== RH17287p (Dmel\CG9360), Drosophila melanogaster [Q9VYU9] ==

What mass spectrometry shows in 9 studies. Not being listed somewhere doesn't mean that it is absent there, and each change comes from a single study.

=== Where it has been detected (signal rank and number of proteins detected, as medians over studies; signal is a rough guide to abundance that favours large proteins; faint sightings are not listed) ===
* larva	#910 of 5100 (2 studies, 28 to 1800)
* head	#1400 of 5300 (3 studies, 800 to 1400)
* whole body	#1400 of 4300 (2 studies, 830 to 1900)
* testis	#2800 of 5700 (1 study)
* prepupa	#3200 of 6900 (1 study)

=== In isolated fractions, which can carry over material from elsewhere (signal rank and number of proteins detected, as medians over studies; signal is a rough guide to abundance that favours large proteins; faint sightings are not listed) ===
* brain, mitochondria	#540 of 2000 (1 study)

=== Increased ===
* whole third instar Drosophila melanogaster larvae | heterozygous dilp1 mutation vs mtDNA mutator alone | 1.7-fold (n=4)

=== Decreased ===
* fat body of third instar Drosophila melanogaster larvae | POLγ exonuclease-deficient mtDNA mutator vs tamas wild-type control | 2-fold (n=4)
* indirect flight muscles of adult Drosophila melanogaster | salm knockdown vs wild type | 3.1-fold (n=2)
* whole third instar Drosophila melanogaster larvae | POLγ exonuclease-deficient mtDNA mutator vs tamas wild-type control | 2.3-fold (n=4)

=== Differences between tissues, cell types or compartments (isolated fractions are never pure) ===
* Drosophila melanogaster | jump muscle vs flight muscle | 4.5-fold lower (n=2)